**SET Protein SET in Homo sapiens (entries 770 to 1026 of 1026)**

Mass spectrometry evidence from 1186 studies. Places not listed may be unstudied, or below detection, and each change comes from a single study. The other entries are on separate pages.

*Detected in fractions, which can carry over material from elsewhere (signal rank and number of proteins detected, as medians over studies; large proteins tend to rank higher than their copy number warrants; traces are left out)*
* 3D bone model, culture medium	#250 of 2300 (1 study)
* lung, soluble fraction	#260 of 2300 (1 study)
* kidney organoids, extracellular matrix	#330 of 3500 (1 study)
* NCI-H2081 cells, culture medium	#210 of 1400 (1 study)
* nasal epithelial cells, mucus	#350 of 4000 (1 study)
* engineered vascular tissue, soluble extract	#510 of 8100 (1 study)
* 16HBE14o- cells, microvesicles (Homo sapiens with Mycobacteroides abscessus)	#380 of 4500 (1 study)
* U2OS cells, nucleus	#320 of 3100 (1 study)
* LoVo cells, culture medium	#270 of 2100 (1 study)
* 16HBE14o- cells, microvesicles	#360 of 3800 (1 study)
* HEK293 cells, culture medium	#300 of 2500 (1 study)
* PLB-985 cells, extracellular vesicles	#230 of 1500 (1 study)
* Ewing sarcoma xenograft tumors, plasma membrane (Homo sapiens with Mus musculus)	#260 of 1800 (1 study)
* HCT116 cells, membranes	#380 of 3800 (1 study)
* IMR-5 cells, plasma membrane	#420 of 4500 (1 study)
* PLB-985 cells, extracellular vesicles (Homo sapiens with Aspergillus fumigatus)	#240 of 1500 (1 study)
* Kelly cells, plasma membrane	#370 of 3400 (1 study)
* lung cancer cell lines, culture medium	#410 of 4100 (1 study)
* pancreatic cancer cell lines, nucleus	#340 of 2800 (1 study)
* HT-29 cells, culture medium	#310 of 2200 (1 study)
* bronchial epithelial cells, mucus	#430 of 4000 (1 study)
* MDA-MB-231 cells, membranes	#440 of 4300 (1 study)
* H1975 cells, culture medium	#240 of 1200 (1 study)
* 16HBE14o- cells, extracellular vesicles	#200 of 830 (1 study)
* rhabdomyosarcoma cells, membranes	#470 of 4500 (1 study)
* HEK293T cells, microsomes	#570 of 6400 (1 study)
* RPE1 cells, DNA-protein cross-links	#340 of 2200 (1 study)
* T-47D cells, extracellular vesicles	#190 of 690 (1 study)
* RL95-2 cells, extracellular vesicles	#280 of 1400 (1 study)
* Jurkat cells, nucleus	#330 of 1900 (1 study)
* brain microvascular endothelial cells, extracellular vesicles	#420 of 2900 (1 study)
* H1650 cells, culture medium	#210 of 730 (1 study)
* cancer-associated fibroblasts, culture medium	#510 of 4100 (1 study)
* SW480 cells, extracellular vesicles	#360 of 2000 (1 study)
* HIPEC cells, extracellular vesicles (Homo sapiens with Human betaherpesvirus 5)	#400 of 2300 (1 study)
* HCC4006 cells, culture medium	#250 of 850 (1 study)
* MDA-MB-231 cells, nucleus	#590 of 4600 (1 study)
* brain microvessels, microvessels	#350 of 1600 (1 study)
* K562 cells, NP-40-soluble fraction	#650 of 5400 (1 study)
* fetal cortex cerebroids, soluble ECM fraction	#470 of 2800 (1 study)
* H2228 cells, culture medium	#340 of 1300 (1 study)
* Jurkat cells, SMA-resistant membranes	#360 of 1500 (1 study)
* HAP1 cells, mitochondria	#490 of 2700 (1 study)
* SW1573 cells, culture medium	#290 of 970 (1 study)
* NCI-H358 tumoroids, extracellular matrix extract	#470 of 2500 (1 study)
* MOLM-13 cells, mitochondria	#430 of 2100 (1 study)
* fibroblasts, culture medium	#350 of 1300 (1 study)
* dental pulp stem cells, culture medium	#460 of 2300 (1 study)
* SK-N-BE(2)-C cells, plasma membrane	#680 of 4900 (1 study)
* induced pluripotent stem cells, mitochondria-enriched membranes	#570 of 3300 (1 study)
* MDA-MB-231 cells, culture medium	#500 of 2500 (2 studies, 200 to 800)
* mesenchymal stromal cells, extracellular vesicles	#470 of 2200 (1 study)
* pancreatic cancer cell lines, cell surface	#610 of 3600 (1 study)
* H522 cells, culture medium	#370 of 1300 (1 study)
* appendix, lysosome-enriched fraction	#490 of 2100 (1 study)
* HL-60 cells, SMA-resistant membranes	#410 of 1400 (1 study)
* HEK293 cells, chromatin	#760 of 4500 (1 study)
* Caco-2 cells, culture medium	#530 of 2200 (1 study)
* HIPEC cells, extracellular vesicles	#540 of 2200 (1 study)
* stem cells from human exfoliated deciduous teeth, culture medium	#540 of 2100 (1 study)
* HT-29 cells, extracellular vesicles	#600 of 2300 (1 study)
* HCT116 cells, extracellular vesicles	#540 of 1800 (1 study)
* iPSC-derived astrocytes, extracellular vesicles	#780 of 3600 (1 study)
* HAP1 cells, nucleus	#680 of 2400 (1 study)
* iPSC-derived astrocytes, extracellular vesicles (Homo sapiens with JC polyomavirus)	#830 of 3600 (1 study)
* HEK293T cells, FUS droplets	#700 of 2400 (1 study)
* fibroblasts, nucleus	#1200 of 6600 (1 study)
* fibroblasts, nucleus (Homo sapiens with Murine respirovirus)	#1200 of 6600 (1 study)
* angular gyrus, sarkosyl-insoluble fraction	#970 of 4000 (1 study)
* HEK293T cells, mitochondria	#840 of 2900 (1 study)
* PC-3 cells, extracellular vesicles	#960 of 3600 (1 study)
* HBEC34-KT cells, culture medium	#1200 of 5000 (1 study)
* fibroblasts, cytosol	#1300 of 6100 (1 study)
* fibroblasts, cytosol (Homo sapiens with Murine respirovirus)	#1400 of 5900 (1 study)
* angular gyrus, Sarkosyl-soluble fraction	#1100 of 4000 (1 study)
* glioblastoma cells, mitochondria-associated membranes	#1600 of 7500 (1 study)
* A549 cells, early endosomes (Homo sapiens with Influenza A virus)	#1600 of 7400 (1 study)
* A549 cells, late endosomes (Homo sapiens with Influenza A virus)	#1900 of 7200 (1 study)

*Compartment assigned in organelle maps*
* cytosol	U2OS cells, HEK293 cells, SGBS adipocytes, HaCaT cells, CFBE41o- cells, A549 cells
* nucleus	NCI-H1568 cells, NCI-H1975 cells, NCI-H2009 cells, NCI-H727 cells, SGBS preadipocytes, HCT116 cells

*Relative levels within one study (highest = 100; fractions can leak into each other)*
* RS4;11 cells 100, KG-1a cells 91, NB4 cells 87, Mono-Mac-6 cells 83, down to PL-21 cells 37
* A375 cells 100, G-361 cells 89, RPMI-7951 cells 73, SH-4 cells 59, down to SK-MEL-3 cells 44
* embryonic stem cells 100, 2102Ep cells 85, foreskin fibroblasts 26
* stromal vascular fraction 100, white adipose tissue 65, adipocytes 36
* HuH-6 cells 100, Hep3B cells 86, Huh7 cells 85, PH5CH hepatocytes 82, down to SNU-387 cells 47
* colorectal cancer cell lines culture medium 100, pancreatic cancer cell lines culture medium 54, lung cancer cell lines culture medium 52, cancer-associated fibroblasts culture medium 39
* Panc 10.05 cells 100, HPAC cells 83, MIA PaCa-2 cells 75, PANC-1 cells 35, down to SW1990 cells 32
* PH5CH-LTm cells 100, PH5CM-LTb1 cells 92, Huh-6 cells 86, Hep3B cells 74, down to SNU-387 cells 40
* GIN8 cells 100, GIN28 cells 80, GIN31 cells 67, astrocytes 47
* GIN28 cells membranes 100, GIN8 cells membranes 80, astrocytes membranes 68, GIN31 cells membranes 42
* KURAMOCHI cells 100, IGROV1 cells 86, A2780 cells 73, NIH:OVCAR-3 cells 73, down to JHOC-5 cells 36
* gastric tumor tissue immune cells 100, gastric tumor tissue 93, gastric tumor stroma 39
* fractions of HEK293T cells: whole 100, microsomes 46, REEP5-positive ER membrane vesicles 14
* fractions of MDA-MB-231 cells: large extracellular vesicles 100, blebbisomes 7, small extracellular vesicles 7, motile vesicles 4

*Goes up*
* extracellular vesicles isolated from human amniotic fluid | term vs second trimester gestation | 3.1x (n=6)
* primary human brain astrocytes cultured from healthy cortical tissue | SARS-CoV-2 infection vs mock | 1.5x (n=3)
* primary human brain astrocytes cultured from healthy cortical tissue | HIV-1 and SARS-CoV-2 co-infection vs mock | 1.6x (n=3)
* human BeWo b30 placental choriocarcinoma cells | lavender essential oil (30 ug/ml, 48 h) vs DMSO | 2x (n=4)
* chromatin fraction of human BLaER1 cells | 24 h after induction vs uninduced, both DMSO vehicle | 1.7x (n=3)
* human Calu-3 cells | SARS-CoV-2 infection (24 h) vs mock | 1.3x (n=3)
* colorectal cancer patient-derived organoid cells expanded in culture | interferon gamma (600 ng/ml, 48 h) vs DMSO vehicle control | 1.6x (n=3)
* esophageal epithelial biopsies from adults | eosinophilic esophagitis vs healthy control | 1.5x (n=10)
* hepatic progenitor cells (day 9 of differentiation) derived from human embryonic stem cells | HNF4A DNA-binding domain deletion vs wild type, at day 9 | 1.7x (n=4)
* immature hepatocytes (day 16 of differentiation) derived from human embryonic stem cells | HNF4A DNA-binding domain deletion vs wild type, at day 16 | 1.5x (n=4)
* human induced pluripotent stem cells 201B7 vs human dermal fibroblasts HDF1388 in culture | iPSC 201B7 vs parental dermal fibroblasts | 39x (n=3)
* small extracellular vesicles from the supernatant of human iPSC-derived astrocytes | JC polyomavirus infection (day 21) vs mock infection | 2.7x (n=4)
* small extracellular vesicles from the supernatant of human iPSC-derived astrocytes | JC polyomavirus infection (day 28) vs mock infection | 3.3x (n=4)
* liver tissue of hepatocellular carcinoma patients | hepatocellular carcinoma tumor vs matched adjacent non-tumor tissue | 1.9x (n=8)
* formalin-fixed paraffin-embedded liver tissue from patients with hepatocellular carcinoma | lymphocyte-rich hepatocellular carcinoma vs adjacent normal tissue | 1.9x (n=13)
* formalin-fixed paraffin-embedded pancreas tissue from people | acinar cell carcinoma vs normal | 1.6x (n=9)
* formalin-fixed paraffin-embedded pancreas tissue from people | pancreatoblastoma vs normal | 2.1x (n=9)
* human PaTu-8902 pancreatic cancer cells | 5 uM brequinar (7 days) vs DMSO | 1.5x (n=3)
* human induced pluripotent stem cell-derived retinal pigment epithelium monolayers | 12 h after enzymatic dissociation vs undissociated monolayer | 1.3x (n=3)
* human induced pluripotent stem cell-derived retinal pigment epithelium monolayers | 48 h after enzymatic dissociation vs undissociated monolayer | 1.5x (n=3)
* formalin-fixed paraffin-embedded soft tissue sarcoma tumours from patients | synovial sarcoma vs undifferentiated pleomorphic sarcoma | 1.9x (n=8)

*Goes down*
* human 1BR3-hTERT immortalized fibroblasts | 6 Gy irradiation (48 h) vs untreated, in PBRM1 knockout cells | 1.5x (n=2)
* human 22Rv1 prostate cancer cells vs human RWPE-1 benign prostate epithelial cells | 22Rv1 prostate cancer cells vs benign RWPE-1 cells, both in MEM | 1.6x (n=3)
* human A549 lung carcinoma cells (lysate) | actinomycin D + nutlin-3a vs untreated | 2x (n=3)
* human bone marrow-derived mesenchymal stromal cells expanded in culture | adipogenic differentiation (14 days) vs undifferentiated | 3.9x (n=5)
* chronically stimulated human primary CD8+ T cells expanded in culture | TWS119 (7 µmol/L) vs DMSO | 1.5x (n=3)
* human CHLA-25 Ewing sarcoma cells with doxycycline-inducible EWSR1-ERG shRNA | doxycycline-induced EWSR1-ERG knockdown vs untreated | 2.1x (n=3)
* 10-week cortical organoids differentiated from human induced pluripotent stem cells vs human induced pluripotent stem cells (UCLiOO017-A-1 line) | cortical organoids (BrainPhys medium) vs undifferentiated iPSCs | 1.9x (n=3)
* cultured human cells | STM METTL3 inhibitor vs DMSO | 1.4x (n=4)
* human neural stem cells differentiated in culture for 14 days vs human neural stem cells in culture | 14 days of differentiation (PBS) vs undifferentiated | 1.6x (n=3)
* human neocortex-derived neuroepithelial stem cell cultures | 90 days of differentiation vs undifferentiated stem cells | 1.6x (n=3)
* human neocortex-derived neuroepithelial stem cell cultures | 120 days of differentiation vs undifferentiated stem cells | 1.7x (n=2)
* adipocytes differentiated in culture from stromal vascular fraction cells of human subcutaneous adipose tissue | rosiglitazone vs solvent control | 1.6x (n=7)
* human EW-3 Ewing sarcoma cells with doxycycline-inducible EWSR1-ERG shRNA | doxycycline-induced EWSR1-ERG knockdown vs untreated | 2x (n=3)
* human GSC456 glioblastoma stem cells | YRDC knockdown vs control knockdown, both in high threonine medium | 1.4x (n=4)
* human HCC827 lung adenocarcinoma cells | gefitinib-resistant HCC827/GR vs parental HCC827 | 1.7x (n=3)
* human HCT116 colorectal cancer cells | CSC-enriched spheroids in serum-free 3D culture vs adherent parental cells in serum-containing medium | 2.2x (n=3)
* human HEK293T cells | MG132 vs DMSO in complete medium | 1.5x (n=4)
* human HEK293T cells | MG132 vs DMSO in cysteine-free medium | 1.7x (n=4)
* CD34-positive hematopoietic stem cells from mobilized peripheral blood of healthy donors, expanded in vitro | 14 days on 2D polystyrene vs day 0 | 2.3x (n=4)
* CD34-positive hematopoietic stem cells from mobilized peripheral blood of healthy donors, expanded in vitro | 14 days on 3D PDMS scaffolds vs day 0 | 2.1x (n=4)
* human induced pluripotent stem cells undergoing hepatogenic differentiation | day 12 of hepatogenic differentiation vs day 0 undifferentiated | 4.8x (n=4)
* human induced pluripotent stem cells undergoing hepatogenic differentiation | day 12 of HC3X differentiation vs day 0 undifferentiated | 6.3x (n=4)
* human induced pluripotent stem cells undergoing hepatogenic differentiation | day 20 of HC3X differentiation vs day 0 undifferentiated | 9.9x (n=4)
* human HepG2 cells | PRMT6 knockout vs none, both in JMJD5 knockout cells | 1.8x (n=3)
* human HL-60 acute myeloid leukemia cells | venetoclax-azacitidine resistant subline vs parental | 1.5x (n=4)
* human HMC3 microglial cells | narciclasine (24 h) vs DMSO | 1.6x (n=3)
* human HMC3 microglial cells | Torin2 (24 h) vs DMSO | 1.7x (n=3)
* human hTERT RPE-1 retinal pigment epithelial cells | ionizing radiation-induced senescence vs proliferating cells | 1.9x (n=4)
* human Huh7 hepatoma cells | MERS-CoV infection (24 h) vs mock | 1.5x (n=3)
* induced hepatocytes differentiated from human iPSCs in culture vs human induced pluripotent stem cells | induced hepatocytes vs iPSCs, both control | 2.4x (n=5)
* human hiPSC-derived Ngn2-induced neurons vs human hiPSCs | Ngn2-induced neurons (18 days) vs hiPSCs | 9.9x (n=2)
* H9 human embryonic stem cells differentiating into induced neurons by NGN2 induction | day 4 vs day 0 of neuronal differentiation | 1.4x (n=2)
* H9 human embryonic stem cells differentiating into induced neurons by NGN2 induction | day 6 vs day 0 of neuronal differentiation | 1.6x (n=2)
* H9 human embryonic stem cells differentiating into induced neurons by NGN2 induction | day 8 vs day 0 of neuronal differentiation | 1.8x (n=2)
* H9 human embryonic stem cells differentiating into induced neurons by NGN2 induction | day 10 vs day 0 of neuronal differentiation | 1.8x (n=2); this study has 2 more such comparisons
* human iPSC-derived NGN2-induced glial-free excitatory neurons (igNeurons) differentiated from iPSCs | 9 days of differentiation vs undifferentiated iPSCs | 1.6x (n=3)
* human iPSC-derived NGN2-induced glial-free excitatory neurons (igNeurons) differentiated from iPSCs | day 40 neurons vs undifferentiated iPSCs | 3.4x (n=3)
* human iPSC-derived cells carrying doxycycline-inducible NGN2, cultured feeder-free | day 7 of neuronal induction vs undifferentiated iPSCs | 1.6x (n=3)
* human iPSC-derived cells carrying doxycycline-inducible NGN2, cultured feeder-free | day 14 of neuronal induction vs undifferentiated iPSCs | 2.7x (n=3)
* human iPSC-derived cardiomyocytes | day 60 vs day 5 of maturation, wild type | 4.8x (n=3)
* human iPSC-derived cardiomyocytes | day 60 vs day 5 of maturation, cTnC D65A mutant | 3.3x (n=3)
* human induced pluripotent stem cells differentiated into keratinocytes in culture | day 17 of differentiation vs day 0 | 2x (n=5)
* human induced pluripotent stem cells differentiated into keratinocytes in culture | passage 0 vs day 17 of differentiation | 1.7x (n=5)
* human KOLF2.1J iPSCs differentiated into neurons in culture | day 7 of neuronal differentiation vs undifferentiated iPSCs | 2.5x (n=5)
* human KOLF2.1J iPSCs differentiated into neurons in culture | day 10 of neuronal differentiation vs undifferentiated iPSCs | 2.7x (n=5)
* human KOLF2.1J iPSCs differentiated into neurons in culture | day 14 of neuronal differentiation vs undifferentiated iPSCs | 3.6x (n=5)
* human KOLF2.1J iPSCs differentiated into neurons in culture | day 21 of neuronal differentiation vs undifferentiated iPSCs | 3.2x (n=5)
* human KOLF2.1J iPSCs differentiated into neurons in culture | day 28 of neuronal differentiation vs undifferentiated iPSCs | 2.6x (n=5)
* human Ff-I01 iPSCs differentiated into hepatocyte-like cells in 2D culture | day 4 of differentiation vs day 0 iPSCs | 1.5x (n=2)
* human Ff-I01 iPSCs differentiated into hepatocyte-like cells in 2D culture | day 7 of differentiation vs day 0 iPSCs | 1.6x (n=3)
* human Ff-I01 iPSCs differentiated into hepatocyte-like cells in 2D culture | day 9 of differentiation vs day 0 iPSCs | 1.9x (n=3)
* human Ff-I01 iPSCs differentiated into hepatocyte-like cells in 2D culture | day 11 of differentiation vs day 0 iPSCs | 2.5x (n=3); this study has 3 more such comparisons
* lysosomes isolated by Lyso-IP from human K562 CRISPRi cells (total lysosomal extract) | ATP6V1E1 knockdown vs non-targeting control | 2.5x (n=3)
* culture medium of human kidney PDGFRβ+ mesenchymal cells | TGF-β1 (72 h) vs untreated | 1.8x (n=3)
* immortalized human KM155C25 skeletal muscle satellite cells | differentiation day 3 (72 h) vs proliferating myoblasts (day -1) | 1.4x (n=3)
* immortalized human KM155C25 skeletal muscle satellite cells | differentiation day 4 (96 h) vs proliferating myoblasts (day -1) | 1.5x (n=3)
* human MCF10A cells | TGF-β1 (10 days) vs untreated | 1.5x (n=2)
* human MDA-MB-231 breast cancer cells | palbociclib (7 days) vs DMSO, in serum-containing medium | 1.5x (n=2)
* human iPSC-derived patterned motor neurons | differentiation time point 10 vs time point 1 | 3x (n=2)
* human neuroblastoma cells | CREB knockdown vs control | 2.2x (n=3)
* pancreatic cells differentiated in vitro from human embryonic stem cell line HUES8 | day 59 duct-like organoids vs day 13 pancreatic progenitors | 1.5x (n=3)
* human PC3 prostate cancer cells vs human RWPE-1 benign prostate epithelial cells | PC3 prostate cancer cells vs benign RWPE-1 cells, both in MEM | 3.2x (n=3)
* human ReNcell neural stem cells differentiated into neurons | day 8 vs day 0 of neuronal induction, 2D culture | 1.5x (n=2)
* human ReNcell neural stem cells differentiated into neurons | day 18 vs day 0 of neuronal induction, 2D culture | 1.8x (n=2)
* human ReNcell neural stem cells differentiated into neurons | day 3 vs day 0 of neuronal induction, 3D culture | 1.5x (n=2)
* human ReNcell neural stem cells differentiated into neurons | day 8 vs day 0 of neuronal induction, 3D culture | 2.2x (n=2)
* human ReNcell neural stem cells differentiated into neurons | day 18 vs day 0 of neuronal induction, 3D culture | 3.9x (n=2)
* human SH-SY5Y neuroblastoma cells | retinoic acid in 10% FBS for 6 days vs undifferentiated | 2x (n=3)
* human SH-SY5Y neuroblastoma cells | retinoic acid then retinoic acid plus TPA in 10% FBS for 6 days vs undifferentiated | 1.5x (n=3)
* human SKOV3-IP1 ovarian cancer cells | 500 nM decitabine vs untreated | 2.3x (n=3)
* sonicate fluid from arthroplasty components removed at revision surgery from people | periprosthetic joint infection vs non-infectious arthroplasty failure | 1.7x (n=24)
* intact dorsal forebrain-enriched telencephalic organoids grown from human H9 embryonic stem cells | day 60 vs day 40 | 1.3x (n=3)
* tissue-engineered human veins | reconditioning with whole blood vs decellularized | 1.5x (n=15)

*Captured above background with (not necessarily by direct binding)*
* chromatin immunoprecipitates from doxycycline-induced human H9-TCF7L1 embryonic stem cells | anti-FLAG (FLAG-TCF7L1) pull-down vs IgG control | 10x (n=3)
* Strep-Tactin pull-downs from TDP-43 knockout human HEK293 cells expressing wild-type TDP-43 | Strep-TDP-43 pull-down vs untagged TDP-43 control | 21x (n=3)
* GFP-Trap pull-downs from nuclear-enriched extracts of human HEK293 Flp-In T-REx cells | eGFP-FAN1 pull-down vs parental cells without GFP-FAN1 | quantified only in eGFP-FAN1 bait (n=4)
* Strep-Tactin pull-downs from human HEK293T cell lysate | H1.2 pull-down vs empty beads | 57x (n=3)
* Strep-tag pull-downs from human HEK293T cell lysate with recombinant H1.2 bait vs Strep-tag pull-downs from human HEK293T cell lysate with no bait protein | H1.2 pull-down vs beads only | 46x (n=3)
* anti-GFP chromatin pull-downs from human HEK293T cells with doxycycline-induced GFP-tagged protein | ZBTB11-GFP pull-down vs GFP alone | quantified only in ZBTB11-GFP (n=2)
* native mononucleosome chromatin immunoprecipitates from human HEK293T cells | VPS72 antibody IP vs GFP antibody IP | 7.6x (n=2)
* anti-FLAG pull-downs from human HEK293T cells co-expressing the ISG15 conjugation enzymes E1, E2 and E3 | FLAG-GAPDH pull-down vs FLAG-GFP alone, both with wild-type HA-ISG15 | 4.5x (n=3)
* anti-FLAG pull-downs from human HEK293T cells co-expressing the ISG15 conjugation enzymes E1, E2 and E3 | FLAG-GAPDH pull-down vs FLAG-GFP alone, both with conjugation-defective ISG15-AA | 5.2x (n=3)
* His6-tagged bait pull-downs on m-IMAC columns from human MCF-7 cell lysate | His6-Max pull-down vs His6-GFP control pull-down | 26x (n=3, technical repeats)
* FLAG-GFP tandem affinity purifications from human MDA-MB-231 cells | FLAG-GFP PPP2R1A pull-down vs FLAG-GFP alone | quantified only in MDA PPP2R1A (n=3)
* chromatin RIME pull-downs from human NALM6 B-cell acute lymphoblastic leukemia cells | anti-GR pull-down vs rabbit IgG pull-down, vehicle-treated cells | quantified only in GR vehicle (n=3)
* streptavidin pull-downs from human U2OS Flp-In T-REx cells expressing TurboID fusions, induced with tetracycline for 24 h | TurboID-Δ133p53α pull-down vs TurboID alone | quantified only in Δ133p53α (n=3)
* streptavidin pull-downs from human U2OS Flp-In T-REx cells expressing TurboID fusions, induced with tetracycline for 24 h | TurboID-Δ40p53α pull-down vs TurboID alone | quantified only in Δ40p53α (n=3)

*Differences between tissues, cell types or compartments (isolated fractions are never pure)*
* Homo sapiens | embryonal carcinoma cells vs foreskin fibroblasts | 3.3x higher (n=3)
* Homo sapiens | primary adipocytes vs stromal vascular fraction | 2.8x lower (n=7)
* Homo sapiens culture medium | CAF secretome vs colorectal cancer cell secretome | 2.2x lower (n=9)
* Homo sapiens | CD8+ T cells vs B cells | 1.7x lower (n=4)
* Homo sapiens cultured cells | nucleus vs cytoplasm in mock-infected cells | 3.4x lower (n=4)
* Homo sapiens | cultured fibroblasts vs cultured keratinocytes | 1.8x lower (n=5)
* conditioned medium of human DiFi colorectal cancer cells | exomeres vs extracellular vesicle pellet, 2D culture | 10x higher (n=3)
* conditioned medium of human DiFi colorectal cancer cells | supermeres vs extracellular vesicle pellet, 2D culture | 23x higher (n=3)
* Homo sapiens | embryonic stem cells vs foreskin fibroblasts | 4x higher (n=3)
* laser-microdissected epithelial cells from human fallopian tube lesions and high-grade serous carcinoma | FOXJ1-positive vs FOXJ1-negative epithelium | 1.6x lower (n=25)
* Homo sapiens foreskin fibroblasts | nuclear vs cytoplasmic fraction, mock-infected | 10x lower (n=3)
* Homo sapiens | tumor cell regions vs cancer-associated fibroblast regions | 2.4x higher (n=3)
* Homo sapiens HEK293F cells | nuclear fraction vs cytoplasmic fraction | 2x lower (n=4)
* human HEK293T cells expressing cleavable epitope-tagged REEP5 | microsomes vs cell lysate | 2.3x lower (n=3)
* Homo sapiens | HLE cells vs PH5CH hepatocytes | 1.6x lower (n=3)
* Homo sapiens | HUVECs vs iPSCs | 1.7x lower (n=3)
* Homo sapiens | hiPS cells vs HEK293 cells, both carrying inducible KRAB-dCas9 | 2.3x higher (n=3)
* Homo sapiens iPSC-derived cortical neurons | neurites vs somata, wild-type ZNF804A | 1.7x lower (n=5)
* Homo sapiens | KURAMOCHI vs OVSAHO cells | 1.9x higher (n=6)
* Homo sapiens | KURAMOCHI vs CAOV3 cells | 1.8x higher (n=6)
* sorted cells of the IDH1-mutant astrocytoma-derived line LGG275 after growth factor withdrawal | CD44-negative GLAST-negative oligodendrocyte-like cells vs CD44-positive GLAST-positive astrocyte-like cells | 1.6x higher (n=3)
* Homo sapiens | low-density vs normal-density neutrophils, both after surgery | 1.8x higher (n=4)
* extracellular vesicles from human MDA-MB-231 breast cancer cells | MoVes vs small EVs | 1.5x lower (n=3)
* human neural stem cells | nucleus vs cytosol | 1.7x lower (n=4)
* Homo sapiens | stroma vs tumor epithelium | 1.7x lower (n=15)
* Homo sapiens | PC3 vs 22RV1 cells, both vehicle controls in full medium | 1.7x lower (n=2)
* Homo sapiens | SCC-25 cells vs HSC-6 cells | 3.1x higher (n=3)
* human SW480 colorectal cancer cells | large extracellular vesicles vs cell lysate | 76x lower (n=3)

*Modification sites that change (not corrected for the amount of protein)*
* K13 acetylation (Q01105): human HAP1 cells | MS-275 (3 µM, 24 h) vs untreated | 2.3x higher (n=3)
* K172 acetylation (Q01105): human HAP1 cells | HDAC3 knockout with catalytically inactive HDAC3 vs wild type | 1.4x lower (n=3)
* K189 acetylation (Q01105): human HAP1 cells | MS-275 (3 µM, 6 h) vs untreated | 1.4x higher (n=3)
* K189 acetylation (Q01105): human HAP1 cells | MS-275 (3 µM, 24 h) vs untreated | 2.1x higher (n=3)
* K39 acetylation (Q01105): human HAP1 cells | MS-275 (3 µM, 24 h) vs untreated | 1.3x lower (n=3)
* K72 acetylation (Q01105): human HAP1 cells | HDAC3 knockout with catalytically inactive HDAC3 vs wild type | 1.7x lower (n=3)
* K83 acetylation (Q01105): human JJN3 multiple myeloma cells | KANSL2 knockout vs wild type | 1.3x higher (n=4)
* S161 phosphorylation (Q01105): human PANC-1 pancreatic carcinoma cells | vvDD-IL2 vaccinia virus infection vs mock | 2.2x higher (n=4)
* S184 phosphorylation (Q01105): human PANC-1 pancreatic carcinoma cells | vvDD-IL2 vaccinia virus infection vs mock | 1.4x higher (n=4)
* S184 phosphorylation (Q01105): human pluripotent stem cells differentiating into cerebral organoids | 8 days vs 0 min of differentiation | 1.6x lower (n=4)
* S28 phosphorylation (Q01105): human HaCaT cells | 10% serum (10 min) vs untreated | 6.2x higher (n=4)
* S28 phosphorylation (Q01105): human ML-1 cells | 10% serum (10 min) vs untreated | 16x higher (n=4)
* S63 phosphorylation (Q01105): human ACHN kidney cancer cells with scrambled shRNA | 24 h after ionizing irradiation vs not irradiated, scrambled shRNA | 2.7x higher (n=4)
* S63 phosphorylation (Q01105): human MIA PaCa-2 pancreatic cancer cells | MRTX1257 (24 h) vs DMSO | 1.4x higher (n=4)
* S7 phosphorylation (Q01105): human cardiac myocytes (HCM) in culture | 10% serum (10 min) vs untreated | 2x lower (n=4)
* S7 phosphorylation (Q01105): human H1944 lung adenocarcinoma cells grown after hormone deprivation | hydrocortisone (2.75 µM, 48 h) vs vehicle | 2.6x higher (n=3)
* S7 phosphorylation (Q01105): human NCI-H358 lung cancer cells | MRTX1257 (24 h) vs DMSO | 1.6x higher (n=4)
* S7 phosphorylation (Q01105): human HaCaT cells | 10% serum (10 min) vs untreated | 2.5x higher (n=4)
* S7 phosphorylation (Q01105): human RPE1 epithelial cells | DYRK1B-SFB overexpression (doxycycline, 36 h) vs DYRK1B control line | 2.6x higher (n=2)
* S7 phosphorylation (Q01105): human RPE-1 retinal pigment epithelial cells | DYRK1A(WT)-SFB overexpression vs parental | 3.7x higher (n=4)
* S7 phosphorylation (Q01105): human RPE-1 retinal pigment epithelial cells | kinase-dead DYRK1A(K188R)-SFB vs wild-type DYRK1A-SFB overexpression | 5.2x lower (n=4)
* S7 phosphorylation (Q01105): human skin-derived mast cells cultured from skin | SCF (8 min) vs untreated | 5.2x lower (n=3)
* S7 phosphorylation (Q01105): human pluripotent stem cells differentiating into cerebral organoids | 4 days vs 0 min of differentiation | 1.3x lower (n=4)
* S7 phosphorylation (Q01105): human pluripotent stem cells differentiating into cerebral organoids | 8 days vs 0 min of differentiation | 1.7x lower (n=4)
* S7 phosphorylation (Q01105): human SW-480 colorectal adenocarcinoma cells | LB-100 (4 µM, 12 h) vs untreated | 2.6x higher (n=4)
* S7 phosphorylation (Q01105): human SW837 colorectal cancer cells | MRTX1257 (24 h) vs DMSO | 1.4x higher (n=4)
* S7 phosphorylation (Q01105): human SW837 colorectal cancer cells | MRTX1257 (72 h) vs DMSO | 1.5x higher (n=4)